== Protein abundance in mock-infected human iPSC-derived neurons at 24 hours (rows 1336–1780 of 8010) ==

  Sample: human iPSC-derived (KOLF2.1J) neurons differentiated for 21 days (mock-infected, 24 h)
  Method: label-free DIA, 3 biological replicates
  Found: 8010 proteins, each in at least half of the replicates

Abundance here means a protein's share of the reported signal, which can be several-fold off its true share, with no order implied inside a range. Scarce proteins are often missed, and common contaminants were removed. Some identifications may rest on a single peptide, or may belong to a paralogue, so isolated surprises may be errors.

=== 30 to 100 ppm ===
AARSD1 (Alanyl-tRNA editing protein Aarsd1) [Q9BTE6]; ABHD12 (Lysophosphatidylserine lipase ABHD12) [Q8N2K0]; ABHD16A (Phosphatidylserine lipase ABHD16A) [O95870]; ABI2/ABI1 (Abl interactor 2) [Q9NYB9]; ABLIM1 (Actin-binding LIM protein 1) [O14639]; ABR (Active breakpoint cluster region-related protein) [Q12979]; ABRACL (Costars family protein ABRACL) [Q9P1F3]; ACACA (Acetyl-CoA carboxylase 1) [Q13085]; ACAD8 (Isobutyryl-CoA dehydrogenase, mitochondrial) [Q9UKU7]; ACOT13 (Acyl-coenzyme A thioesterase 13) [Q9NPJ3]; ACP2 (Lysosomal acid phosphatase) [P11117]; ACTL6A (Actin-like protein 6A) [O96019]; ACTL6B (Actin-like protein 6B) [O94805]; ACTN1 (Alpha-actinin-1) [P12814]; ACTR10 (Actin-related protein 10) [Q9NZ32].
ACYP1 (Acylphosphatase-1) [P07311]; ADAM11 (Disintegrin and metalloproteinase domain-containing protein 11) [O75078]; ADAR (Double-stranded RNA-specific adenosine deaminase) [P55265]; ADGRG1 (Adhesion G-protein coupled receptor G1) [Q9Y653]; ADO (2-aminoethanethiol dioxygenase) [Q96SZ5]; AFAP1 (Actin filament-associated protein 1) [Q8N556]; AFDN (Afadin) [P55196]; AGAP3 (Arf-GAP with GTPase, ANK repeat and PH domain-containing protein 3) [Q96P47]; AGFG1 (Arf-GAP domain and FG repeat-containing protein 1) [P52594]; AGPS (Alkyldihydroxyacetonephosphate synthase, peroxisomal) [O00116]; AIDA (Axin interactor, dorsalization-associated protein) [Q96BJ3]; AIMP1 (Aminoacyl tRNA synthase complex-interacting multifunctional protein 1) [Q12904]; ALDH18A1 (Delta-1-pyrroline-5-carboxylate synthase) [P54886]; ALDH1B1 (Aldehyde dehydrogenase X, mitochondrial) [P30837]; ALDH3A2 (Aldehyde dehydrogenase family 3 member A2) [P51648].
ALDH6A1 (Methylmalonate-semialdehyde/malonate-semialdehyde dehydrogenase [acylating], mitochondrial) [Q02252]; ALDH9A1 (4-trimethylaminobutyraldehyde dehydrogenase) [P49189]; AMPH (Amphiphysin) [P49418]; AP1S1/AP1S3/AP1S2 (AP-1 complex subunit sigma-1A) [P61966]; AP3S1 (AP-3 complex subunit sigma-1) [Q92572]; APOO (MICOS complex subunit MIC26) [Q9BUR5]; APP (Amyloid-beta precursor protein) [P05067]; ARHGAP1 (Rho GTPase-activating protein 1) [Q07960]; ARHGAP22 (Rho GTPase-activating protein 22) [Q7Z5H3]; ARHGEF7 (Rho guanine nucleotide exchange factor 7) [Q14155]; ARL1 (ADP-ribosylation factor-like protein 1) [P40616]; ARL6IP1 (ADP-ribosylation factor-like protein 6-interacting protein 1) [Q15041]; ARMCX3 (Armadillo repeat-containing X-linked protein 3) [Q9UH62]; ARPC5L (Actin-related protein 2/3 complex subunit 5-like protein) [Q9BPX5]; ARR3 (Arrestin-C) [P36575].
ARRB1 (Beta-arrestin-1) [P49407]; ATCAY (Caytaxin) [Q86WG3]; ATL2 (Atlastin-2) [Q8NHH9]; ATP1B2 (Sodium/potassium-transporting ATPase subunit beta-2) [P14415]; ATP5PD (ATP synthase peripheral stalk subunit d, mitochondrial) [O75947]; ATP6V1G2 (V-type proton ATPase subunit G 2) [O95670]; ATXN2L (Ataxin-2-like protein) [Q8WWM7]; BCAT2 (Branched-chain-amino-acid aminotransferase, mitochondrial) [O15382]; BCR (Breakpoint cluster region protein) [P11274]; BIN1 (Myc box-dependent-interacting protein 1) [O00499]; BMP2K/AAK1 (BMP-2-inducible protein kinase) [Q9NSY1]; BPHL (Serine hydrolase BPHL) [Q86WA6]; BPNT1 (3'(2'),5'-bisphosphate nucleotidase 1) [O95861]; BUD31 (Protein BUD31 homolog) [P41223]; CACNA2D1 (Voltage-dependent calcium channel subunit alpha-2/delta-1) [P54289].
CACNB1/CACNB4 (Voltage-dependent L-type calcium channel subunit beta-1) [Q02641]; CAD (Multifunctional protein CAD) [P27708]; CADM2 (Cell adhesion molecule 2) [Q8N3J6]; CASTOR2 (Cytosolic arginine sensor for mTORC1 subunit 2) [A6NHX0]; CAT (Catalase) [P04040]; CCDC50 (Coiled-coil domain-containing protein 50) [Q8IVM0]; CCDC6 (Coiled-coil domain-containing protein 6) [Q16204]; CD276 (CD276 antigen) [Q5ZPR3]; CD81 (CD81 antigen) [P60033]; CDC42BPB (Serine/threonine-protein kinase MRCK beta) [Q9Y5S2]; CDS2 (Phosphatidate cytidylyltransferase 2) [O95674]; CELF1 (CUGBP Elav-like family member 1) [Q92879]; CFAP20 (Cilia- and flagella-associated protein 20) [Q9Y6A4]; CHMP2A (Charged multivesicular body protein 2a) [O43633]; CHMP4C/CHMP4B (Charged multivesicular body protein 4c) [Q96CF2].
CHORDC1 (Cysteine and histidine-rich domain-containing protein 1) [Q9UHD1]; CIAO1 (Probable cytosolic iron-sulfur protein assembly protein CIAO1) [O76071]; CLPTM1 (Putative lipid scramblase CLPTM1) [O96005]; CLTCL1 (Clathrin heavy chain 2) [P53675]; CNIH4 (Protein cornichon homolog 4) [Q9P003]; CNPY3 (Protein canopy homolog 3) [Q9BT09]; CNTN2 (Contactin-2) [Q02246]; CNTNAP1 (Contactin-associated protein 1) [P78357]; COPS5 (COP9 signalosome complex subunit 5) [Q92905]; COPS7B (COP9 signalosome complex subunit 7b) [Q9H9Q2]; CORO2A (Coronin-2A) [Q92828]; CPSF6 (Cleavage and polyadenylation specificity factor subunit 6) [Q16630]; CPSF7 (Cleavage and polyadenylation specificity factor subunit 7) [Q8N684]; CRKL (Crk-like protein) [P46109]; CSNK1A1L/CSNK1A1 (Casein kinase I isoform alpha-like) [Q8N752].
CSNK1D/CSNK1E (Casein kinase I isoform delta) [P48730]; CSNK1E (Casein kinase I isoform epsilon) [P49674]; CTBP2 (C-terminal-binding protein 2) [P56545]; CTPS2 (CTP synthase 2) [Q9NRF8]; CUL4B (Cullin-4B) [Q13620]; CUL5 (Cullin-5) [Q93034]; DAAM1 (Disheveled-associated activator of morphogenesis 1) [Q9Y4D1]; DAZAP1 (DAZ-associated protein 1) [Q96EP5]; DCTN3 (Dynactin subunit 3) [O75935]; DCTN5 (Dynactin subunit 5) [Q9BTE1]; DCXR (L-xylulose reductase) [Q7Z4W1]; DDX19A/DDX19B (ATP-dependent RNA helicase DDX19A) [Q9NUU7]; DDX39A (ATP-dependent RNA helicase DDX39A) [O00148]; DEK (Protein DEK) [P35659]; DHRS7 (Dehydrogenase/reductase SDR family member 7) [Q9Y394].
DHX30 (ATP-dependent RNA helicase DHX30) [Q7L2E3]; DIP2B (Disco-interacting protein 2 homolog B) [Q9P265]; DIRAS2 (GTP-binding protein Di-Ras2) [Q96HU8]; DLG4 (Disks large homolog 4) [P78352]; DLGAP4 (Disks large-associated protein 4) [Q9Y2H0]; DMXL2 (DmX-like protein 2) [Q8TDJ6]; DNAJA3 (DnaJ homolog subfamily A member 3, mitochondrial) [Q96EY1]; DNAJB1 (DnaJ homolog subfamily B member 1) [P25685]; DNAJC11 (DnaJ homolog subfamily C member 11) [Q9NVH1]; DNAJC8 (DnaJ homolog subfamily C member 8) [O75937]; DPM1 (Dolichol-phosphate mannosyltransferase subunit 1) [O60762]; DUT (Deoxyuridine 5'-triphosphate nucleotidohydrolase, mitochondrial) [P33316]; DYNLT1 (Dynein light chain Tctex-type 1) [P63172]; ECI1 (Enoyl-CoA delta isomerase 1, mitochondrial) [P42126]; EDC4 (Enhancer of mRNA-decapping protein 4) [Q6P2E9].
EDF1 (Endothelial differentiation-related factor 1) [O60869]; EEF1E1 (Eukaryotic translation elongation factor 1 epsilon-1) [O43324]; EFTUD2 (116 kDa U5 small nuclear ribonucleoprotein component) [Q15029]; EIF2B1 (Translation initiation factor eIF2B subunit alpha) [Q14232]; EIF2B5 (Translation initiation factor eIF2B subunit epsilon) [Q13144]; EIF3I (Eukaryotic translation initiation factor 3 subunit I) [Q13347]; EIF3L (Eukaryotic translation initiation factor 3 subunit L) [Q9Y262]; EIF3M (Eukaryotic translation initiation factor 3 subunit M) [Q7L2H7]; EIF6 (Eukaryotic translation initiation factor 6) [P56537]; ELMOD2 (ELMO domain-containing protein 2) [Q8IZ81]; EMC1 (ER membrane protein complex subunit 1) [Q8N766]; ENAH (Protein enabled homolog) [Q8N8S7]; EPHX1 (Epoxide hydrolase 1) [P07099]; EPM2AIP1 (EPM2A-interacting protein 1) [Q7L775]; ESYT1 (Extended synaptotagmin-1) [Q9BSJ8].
ETHE1 (Persulfide dioxygenase ETHE1, mitochondrial) [O95571]; EXOC2 (Exocyst complex component 2) [Q96KP1]; FAM169A (Soluble lamin-associated protein of 75 kDa) [Q9Y6X4]; FAM171A2 (Protein FAM171A2) [A8MVW0]; FARP1 (FERM, ARHGEF and pleckstrin domain-containing protein 1) [Q9Y4F1]; FBXL20/FBXL2 (F-box/LRR-repeat protein 20) [Q96IG2]; FGD4 (FYVE, RhoGEF and PH domain-containing protein 4) [Q96M96]; FGF13 (Fibroblast growth factor 13) [Q92913]; FKBP1A (Peptidyl-prolyl cis-trans isomerase FKBP1A) [P62942]; FKBP2 (Peptidyl-prolyl cis-trans isomerase FKBP2) [P26885]; FLNC (Filamin-C) [Q14315]; FLOT1 (Flotillin-1) [O75955]; FLOT2 (Flotillin-2) [Q14254]; FMNL2 (Formin-like protein 2) [Q96PY5]; FMR1 (Fragile X messenger ribonucleoprotein 1) [Q06787].
FTO (Alpha-ketoglutarate-dependent dioxygenase FTO) [Q9C0B1]; FUCA1 (Tissue alpha-L-fucosidase) [P04066]; G3BP1 (Ras GTPase-activating protein-binding protein 1) [Q13283]; GAMT (Guanidinoacetate N-methyltransferase) [Q14353]; GFUS (GDP-L-fucose synthase) [Q13630]; GGCT (Gamma-glutamylcyclotransferase) [O75223]; GLB1 (Beta-galactosidase) [P16278]; GLG1 (Golgi apparatus protein 1) [Q92896]; GMPS (GMP synthase [glutamine-hydrolyzing]) [P49915]; GNS (N-acetylglucosamine-6-sulfatase) [P15586]; GPRIN1 (G protein-regulated inducer of neurite outgrowth 1) [Q7Z2K8]; GSDME (Gasdermin-E) [O60443]; GSTA4 (Glutathione S-transferase A4) [O15217]; GTF2I (General transcription factor II-I) [P78347]; GTPBP1 (GTP-binding protein 1) [O00178].
GUK1 (Guanylate kinase) [Q16774]; HDAC6 (Protein deacetylase HDAC6) [Q9UBN7]; HDLBP (Vigilin) [Q00341]; HECTD4 (Probable E3 ubiquitin-protein ligase HECTD4) [Q9Y4D8]; HGS (Hepatocyte growth factor-regulated tyrosine kinase substrate) [O14964]; HIBCH (3-hydroxyisobutyryl-CoA hydrolase, mitochondrial) [Q6NVY1]; HINT3 (Adenosine 5'-monophosphoramidase HINT3) [Q9NQE9]; HMGA2 (High mobility group protein HMGI-C) [P52926]; HSPA4L (Heat shock 70 kDa protein 4L) [O95757]; IFT27 (Intraflagellar transport protein 27 homolog) [Q9BW83]; IGLON5 (IgLON family member 5) [A6NGN9]; IGSF3 (Immunoglobulin superfamily member 3) [O75054]; ILVBL (2-hydroxyacyl-CoA lyase 2) [A1L0T0]; INPP1 (Inositol polyphosphate 1-phosphatase) [P49441]; INPP4A (Inositol polyphosphate-4-phosphatase type I A) [Q96PE3].
INPP5F (Phosphatidylinositide phosphatase SAC2) [Q9Y2H2]; ISLR2 (Immunoglobulin superfamily containing leucine-rich repeat protein 2) [Q6UXK2]; KATNAL1 (Katanin p60 ATPase-containing subunit A-like 1) [Q9BW62]; KCTD16/KCTD12 (BTB/POZ domain-containing protein KCTD16) [Q68DU8]; KHSRP (Far upstream element-binding protein 2) [Q92945]; KIF21B (Kinesin-like protein KIF21B) [O75037]; KIF3A (Kinesin-like protein KIF3A) [Q9Y496]; KLC2 (Kinesin light chain 2) [Q9H0B6]; KTN1 (Kinectin) [Q86UP2]; KYAT3 (Kynurenine--oxoglutarate transaminase 3) [Q6YP21]; LAP3 (Cytosol aminopeptidase) [P28838]; LGALS3BP (Galectin-3-binding protein) [Q08380]; LRP1 (Prolow-density lipoprotein receptor-related protein 1) [Q07954]; LRRC4B (Leucine-rich repeat-containing protein 4B) [Q9NT99]; LRRFIP1 (Leucine-rich repeat flightless-interacting protein 1) [Q32MZ4].
LSM14B (Protein LSM14 homolog B) [Q9BX40]; LSM6 (U6 snRNA-associated Sm-like protein LSm6) [P62312]; LSM8 (U6 snRNA-associated Sm-like protein LSm8) [O95777]; LTA4H (Leukotriene A-4 hydrolase) [P09960]; LUC7L (Putative RNA-binding protein Luc7-like 1) [Q9NQ29]; LUC7L3 (Luc7-like protein 3) [O95232]; M (Matrix protein 1) [P03485] from Influenza A virus; MACF1 (Microtubule-actin cross-linking factor 1, isoforms 1/2/3/4/5) [Q9UPN3]; MAGED2 (Melanoma-associated antigen D2) [Q9UNF1]; MAIP1 (m-AAA protease-interacting protein 1, mitochondrial) [Q8WWC4]; MAN2C1 (Alpha-mannosidase 2C1) [Q9NTJ4]; MAP7D1 (MAP7 domain-containing protein 1) [Q3KQU3]; MAPK3 (Mitogen-activated protein kinase 3) [P27361]; MARK1 (Serine/threonine-protein kinase MARK1) [Q9P0L2]; MARK3 (MAP/microtubule affinity-regulating kinase 3) [P27448].
MAT2A (S-adenosylmethionine synthase isoform type-2) [P31153]; ME1 (NADP-dependent malic enzyme) [P48163]; MFN2 (Mitofusin-2) [O95140]; MINDY3 (Ubiquitin carboxyl-terminal hydrolase MINDY-3) [Q9H8M7]; MLEC (Malectin) [Q14165]; MMUT (Methylmalonyl-CoA mutase, mitochondrial) [P22033]; MOGS (Mannosyl-oligosaccharide glucosidase) [Q13724]; MPC2 (Mitochondrial pyruvate carrier 2) [O95563]; MPP2 (MAGUK p55 subfamily member 2) [Q14168]; MPST (3-mercaptopyruvate sulfurtransferase) [P25325]; MRPL40 (Large ribosomal subunit protein mL40) [Q9NQ50]; MRPL58 (Large ribosomal subunit protein mL62) [Q14197]; MRPS11 (Small ribosomal subunit protein uS11m) [P82912]; MSMO1 (Methylsterol monooxygenase 1) [Q15800]; MT-CO1 (Cytochrome c oxidase subunit 1) [P00395].
MT-ND1 (NADH-ubiquinone oxidoreductase chain 1) [P03886]; MTHFD1L (Monofunctional C1-tetrahydrofolate synthase, mitochondrial) [Q6UB35]; MTX2 (Metaxin-2) [O75431]; MYDGF (Myeloid-derived growth factor) [Q969H8]; MYO3B (Myosin-IIIb) [Q8WXR4]; NAE1 (NEDD8-activating enzyme E1 regulatory subunit) [Q13564]; NAV1 (Neuron navigator 1) [Q8NEY1]; NAXD (ATP-dependent (S)-NAD(P)H-hydrate dehydratase) [Q8IW45]; NBEA (Neurobeachin) [Q8NFP9]; NCBP1 (Nuclear cap-binding protein subunit 1) [Q09161]; NCK2 (Cytoplasmic protein NCK2) [O43639]; NCLN (BOS complex subunit NCLN) [Q969V3]; NCOA5 (Nuclear receptor coactivator 5) [Q9HCD5]; NDRG3 (Protein NDRG3) [Q9UGV2]; NDUFAF3 (NADH dehydrogenase [ubiquinone] 1 alpha subcomplex assembly factor 3) [Q9BU61].
NDUFB3 (NADH dehydrogenase [ubiquinone] 1 beta subcomplex subunit 3) [O43676]; NDUFB4 (NADH dehydrogenase [ubiquinone] 1 beta subcomplex subunit 4) [O95168]; NDUFB5 (NADH dehydrogenase [ubiquinone] 1 beta subcomplex subunit 5, mitochondrial) [O43674]; NECTIN1 (Nectin-1) [Q15223]; NIF3L1 (NIF3-like protein 1) [Q9GZT8]; NIT1 (Deaminated glutathione amidase) [Q86X76]; NLGN2 (Neuroligin-2) [Q8NFZ4]; NOMO3/NOMO2/NOMO1 (BOS complex subunit NOMO3) [P69849]; NOVA2 (RNA-binding protein Nova-2) [Q9UNW9]; NPC2 (NPC intracellular cholesterol transporter 2) [P61916]; NPLOC4 (Nuclear protein localization protein 4 homolog) [Q8TAT6]; NRBP1 (Nuclear receptor-binding protein) [Q9UHY1]; NRP1 (Neuropilin-1) [O14786]; NRXN2 (Neurexin-2) [Q9P2S2]; NTM (Neurotrimin) [Q9P121].
NUBP1 (Cytosolic Fe-S cluster assembly factor NUBP1) [P53384]; NUBP2 (Cytosolic Fe-S cluster assembly factor NUBP2) [Q9Y5Y2]; NUCKS1 (Nuclear ubiquitous casein and cyclin-dependent kinase substrate 1) [Q9H1E3]; NUDCD3 (NudC domain-containing protein 3) [Q8IVD9]; NUDT11/NUDT4B/NUDT4/… (Diphosphoinositol polyphosphate phosphohydrolase 3-beta) [Q96G61]; NUMBL (Numb-like protein) [Q9Y6R0]; NUP210 (Nuclear pore membrane glycoprotein 210) [Q8TEM1]; NXN (Nucleoredoxin) [Q6DKJ4]; OGT (UDP-N-acetylglucosamine--peptide N-acetylglucosaminyltransferase 110 kDa subunit) [O15294]; ONECUT2/ONECUT3/ONECUT1 (One cut domain family member 2) [O95948]; OSBP (Oxysterol-binding protein 1) [P22059]; OSTC (Oligosaccharyltransferase complex subunit OSTC) [Q9NRP0]; PACSIN2 (Protein kinase C and casein kinase substrate in neurons protein 2) [Q9UNF0]; PAIP1 (Polyadenylate-binding protein-interacting protein 1) [Q9H074]; PAK3 (Serine/threonine-protein kinase PAK 3) [O75914].
PANK4 (4'-phosphopantetheine phosphatase) [Q9NVE7]; PCCB (Propionyl-CoA carboxylase beta chain, mitochondrial) [P05166]; PCYT2 (Ethanolamine-phosphate cytidylyltransferase) [Q99447]; PDXK (Pyridoxal kinase) [O00764]; PFAS (Phosphoribosylformylglycinamidine synthase) [O15067]; PGAM5 (Serine/threonine-protein phosphatase PGAM5, mitochondrial) [Q96HS1]; PGM1 (Phosphoglucomutase-1) [P36871]; PGP (Glycerol-3-phosphate phosphatase) [A6NDG6]; PHF24 (PHD finger protein 24) [Q9UPV7]; PICALM (Phosphatidylinositol-binding clathrin assembly protein) [Q13492]; PITPNA (Phosphatidylinositol transfer protein alpha isoform) [Q00169]; PLAA (Phospholipase A-2-activating protein) [Q9Y263]; PLCB1 (1-phosphatidylinositol 4,5-bisphosphate phosphodiesterase beta-1) [Q9NQ66]; PLCH1 (1-phosphatidylinositol 4,5-bisphosphate phosphodiesterase eta-1) [Q4KWH8]; PLEC (Plectin) [Q15149].
PLPBP (Pyridoxal phosphate homeostasis protein) [O94903]; PMVK (Phosphomevalonate kinase) [Q15126]; PNPO (Pyridoxine-5'-phosphate oxidase) [Q9NVS9]; PPID (Peptidyl-prolyl cis-trans isomerase D) [Q08752]; PPIH (Peptidyl-prolyl cis-trans isomerase H) [O43447]; PPIL3 (Peptidyl-prolyl cis-trans isomerase-like 3) [Q9H2H8]; PPM1B (Protein phosphatase 1B) [O75688]; PPP1CC (Serine/threonine-protein phosphatase PP1-gamma catalytic subunit) [P36873]; PPP1R18 (Phostensin) [Q6NYC8]; PPP1R9B (Neurabin-2) [Q96SB3]; PPP2R5C (Serine/threonine-protein phosphatase 2A 56 kDa regulatory subunit gamma isoform) [Q13362]; PRKCA (Protein kinase C alpha type) [P17252]; PRKCB (Protein kinase C beta type) [P05771]; PRKCI (Protein kinase C iota type) [P41743]; PRPF38A (Pre-mRNA-splicing factor 38A) [Q8NAV1].
PRPF8 (Pre-mRNA-processing-splicing factor 8) [Q6P2Q9]; PSMD5 (26S proteasome non-ATPase regulatory subunit 5) [Q16401]; PSMD8 (26S proteasome non-ATPase regulatory subunit 8) [P48556]; PSME3 (Proteasome activator complex subunit 3) [P61289]; PTGES2 (Prostaglandin E synthase 2) [Q9H7Z7]; PTGR1 (Prostaglandin reductase 1) [Q14914]; PTMS (Parathymosin) [P20962]; PTP4A2 (Protein tyrosine phosphatase type IVA 2) [Q12974]; PTPN11 (Tyrosine-protein phosphatase non-receptor type 11) [Q06124]; PTTG1IP (Pituitary tumor-transforming gene 1 protein-interacting protein) [P53801]; PYCR1 (Pyrroline-5-carboxylate reductase 1, mitochondrial) [P32322]; PYM1 (Partner of Y14 and mago) [Q9BRP8]; RAB11FIP2 (Rab11 family-interacting protein 2) [Q7L804]; RAB12 (Ras-related protein Rab-12) [Q6IQ22]; RAB39B (Ras-related protein Rab-39B) [Q96DA2].
RAB3GAP2 (Rab3 GTPase-activating protein non-catalytic subunit) [Q9H2M9]; RABGGTA (Geranylgeranyl transferase type-2 subunit alpha) [Q92696]; RABL6 (Rab-like protein 6) [Q3YEC7]; RAD23A/RAD23B (UV excision repair protein RAD23 homolog A) [P54725]; RAE1 (mRNA export factor RAE1) [P78406]; RALYL (RNA-binding Raly-like protein) [Q86SE5]; RANBP6 (Ran-binding protein 6) [O60518]; RAPH1 (Ras-associated and pleckstrin homology domains-containing protein 1) [Q70E73]; RBBP9 (Serine hydrolase RBBP9) [O75884]; RBFOX2 (RNA binding protein fox-1 homolog 2) [O43251]; RBM14 (RNA-binding protein 14) [Q96PK6]; RBM25 (RNA-binding protein 25) [P49756]; RCC1 (Regulator of chromosome condensation) [P18754]; RCN2 (Reticulocalbin-2) [Q14257]; RDX (Radixin) [P35241].
REEP2 (Receptor expression-enhancing protein 2) [Q9BRK0]; RER1 (Protein RER1) [O15258]; RET (Proto-oncogene tyrosine-protein kinase receptor Ret) [P07949]; RHOT1 (Mitochondrial Rho GTPase 1) [Q8IXI2]; RIC8B/RIC8A (Chaperone Ric-8B) [Q9NVN3]; RNMT (mRNA cap guanine-N(7) methyltransferase) [O43148]; ROBO1 (Roundabout homolog 1) [Q9Y6N7]; ROGDI (Protein rogdi homolog) [Q9GZN7]; RPS15 (Small ribosomal subunit protein uS19) [P62841]; RRAS2 (Ras-related protein R-Ras2) [P62070]; RUNDC3A (RUN domain-containing protein 3A) [Q59EK9]; SACM1L (Phosphatidylinositol-3-phosphatase SAC1) [Q9NTJ5]; SAE1 (SUMO-activating enzyme subunit 1) [Q9UBE0]; SART3 (Spliceosome associated factor 3, U4/U6 recycling protein) [Q15020]; SBDS (Ribosome maturation protein SBDS) [Q9Y3A5].
SCAF8 (SR-related and CTD-associated factor 8) [Q9UPN6]; SCARB2 (Lysosome membrane protein 2) [Q14108]; SCD (Stearoyl-CoA desaturase) [O00767]; SCFD1 (Sec1 family domain-containing protein 1) [Q8WVM8]; SEC24A (Protein transport protein Sec24A) [O95486]; SEC61A2/SEC61A1 (Protein transport protein Sec61 subunit alpha isoform 2) [Q9H9S3]; SEC61B (Protein transport protein Sec61 subunit beta) [P60468]; SEC63 (Translocation protein SEC63 homolog) [Q9UGP8]; SEMA4D (Semaphorin-4D) [Q92854]; SEPHS1 (Selenide, water dikinase 1) [P49903]; SERINC1 (Serine incorporator 1) [Q9NRX5]; SERPINH1 (Serpin H1) [P50454]; SF3A1 (Splicing factor 3A subunit 1) [Q15459]; SGIP1 (SH3-containing GRB2-like protein 3-interacting protein 1) [Q9BQI5]; SGTA (Small glutamine-rich tetratricopeptide repeat-containing protein alpha) [O43765].
SH3GL1/SH3GL2 (Endophilin-A2) [Q99961]; SH3PXD2B (SH3 and PX domain-containing protein 2B) [A1X283]; SHOC2 (Leucine-rich repeat protein SHOC-2) [Q9UQ13]; SIRT2 (NAD-dependent protein deacetylase sirtuin-2) [Q8IXJ6]; SLC18A3 (Vesicular acetylcholine transporter) [Q16572]; SLC1A4 (Neutral amino acid transporter A) [P43007]; SMARCA2/SMARCA4 (SWI/SNF-related matrix-associated actin-dependent regulator of chromatin subfamily A member 2) [P51531]; SMN1 (Survival motor neuron protein) [Q16637]; SMU1 (WD40 repeat-containing protein SMU1) [Q2TAY7]; SNRNP200 (U5 small nuclear ribonucleoprotein 200 kDa helicase) [O75643]; SNRPA (U1 small nuclear ribonucleoprotein A) [P09012]; SNX3 (Sorting nexin-3) [O60493]; SNX30 (Sorting nexin-30) [Q5VWJ9]; SNX6 (Sorting nexin-6) [Q9UNH7]; SORD (Sorbitol dehydrogenase) [Q00796].
SPCS3 (Signal peptidase complex subunit 3) [P61009]; SPECC1L (Cytospin-A) [Q69YQ0]; SRGAP2/SRGAP2C (SLIT-ROBO Rho GTPase-activating protein 2) [O75044]; SRP68 (Signal recognition particle subunit SRP68) [Q9UHB9]; SRSF6 (Serine/arginine-rich splicing factor 6) [Q13247]; SSR1 (Translocon-associated protein subunit alpha) [P43307]; STAU1 (Double-stranded RNA-binding protein Staufen homolog 1) [O95793]; STK39 (STE20/SPS1-related proline-alanine-rich protein kinase) [Q9UEW8]; STRIP1 (Striatin-interacting protein 1) [Q5VSL9]; STRN4 (Striatin-4) [Q9NRL3]; STT3A (Dolichyl-diphosphooligosaccharide--protein glycosyltransferase subunit STT3A) [P46977]; STX12 (Syntaxin-12) [Q86Y82]; STX1A (Syntaxin-1A) [Q16623]; SUPT16H (FACT complex subunit SPT16) [Q9Y5B9]; SYNE1 (Nesprin-1) [Q8NF91].
TACC2 (Transforming acidic coiled-coil-containing protein 2) [O95359]; TBC1D10B (TBC1 domain family member 10B) [Q4KMP7]; TBC1D24 (TBC1 domain family member 24) [Q9ULP9]; TBCA (Tubulin-specific chaperone A) [O75347]; TECR (Very-long-chain enoyl-CoA reductase) [Q9NZ01]; TFCP2/UBP1 (Alpha-globin transcription factor CP2) [Q12800]; TFRC (Transferrin receptor protein 1) [P02786]; THRAP3 (Thyroid hormone receptor-associated protein 3) [Q9Y2W1]; TLN2 (Talin-2) [Q9Y4G6]; TM9SF2 (Transmembrane 9 superfamily member 2) [Q99805]; TMA7 (Translation machinery-associated protein 7) [Q9Y2S6]; TMED7 (Transmembrane emp24 domain-containing protein 7) [Q9Y3B3]; TMEM132A (Transmembrane protein 132A) [Q24JP5]; TMEM14C (Transmembrane protein 14C) [Q9P0S9]; TMEM163 (Transmembrane protein 163) [Q8TC26].
TMEM43 (Transmembrane protein 43) [Q9BTV4]; TMEM65 (Transmembrane protein 65) [Q6PI78]; TMSB4X (Thymosin beta-4) [P62328]; TMX4 (Thioredoxin-related transmembrane protein 4) [Q9H1E5]; TOP1 (DNA topoisomerase 1) [P11387]; TP53I11 (Tumor protein p53-inducible protein 11) [O14683]; TPM3 (Tropomyosin alpha-3 chain) [P06753]; TPP1 (Tripeptidyl-peptidase 1) [O14773]; TPP2 (Tripeptidyl-peptidase 2) [P29144]; TPPP3 (Tubulin polymerization-promoting protein family member 3) [Q9BW30]; TPT1 (TPT1-like protein) [Q56UQ5]; TRA2A (Transformer-2 protein homolog alpha) [Q13595]; TRMT10C (tRNA methyltransferase 10 homolog C) [Q7L0Y3]; TSFM (Elongation factor Ts, mitochondrial) [P43897]; TSG101 (Tumor susceptibility gene 101 protein) [Q99816].
TSN (Translin) [Q15631]; TUBB8 (Tubulin beta-8 chain) [Q3ZCM7]; TUSC3 (Dolichyl-diphosphooligosaccharide--protein glycosyltransferase subunit TUSC3) [Q13454]; TUT4 (Terminal uridylyltransferase 4) [Q5TAX3]; UBA3 (NEDD8-activating enzyme E1 catalytic subunit) [Q8TBC4]; UBASH3B (Ubiquitin-associated and SH3 domain-containing protein B) [Q8TF42]; UBE2D4/UBE2D1 (Ubiquitin-conjugating enzyme E2 D4) [Q9Y2X8]; UBE2O ((E3-independent) E2 ubiquitin-conjugating enzyme) [Q9C0C9]; UBE3A (Ubiquitin-protein ligase E3A) [Q05086]; UFM1 (Ubiquitin-fold modifier 1) [P61960]; UPF1 (Regulator of nonsense transcripts 1) [Q92900]; UQCRQ (Cytochrome b-c1 complex subunit 8) [O14949]; USP24 (Ubiquitin carboxyl-terminal hydrolase 24) [Q9UPU5]; VAC14 (Protein VAC14 homolog) [Q08AM6]; VAMP2 (Vesicle-associated membrane protein 2) [P63027].
VAPB (Vesicle-associated membrane protein-associated protein B/C) [O95292]; VCPIP1 (Deubiquitinating protein VCPIP1) [Q96JH7]; VPS18 (Vacuolar protein sorting-associated protein 18 homolog) [Q9P253]; VPS25 (Vacuolar protein-sorting-associated protein 25) [Q9BRG1]; VPS45 (Vacuolar protein sorting-associated protein 45) [Q9NRW7]; VWA5A (von Willebrand factor A domain-containing protein 5A) [O00534]; XPOT (Exportin-T) [O43592]; ZCCHC3 (Zinc finger CCHC domain-containing protein 3) [Q9NUD5]; ZMPSTE24 (CAAX prenyl protease 1 homolog) [O75844]; ZNF512 (Zinc finger protein 512) [Q96ME7].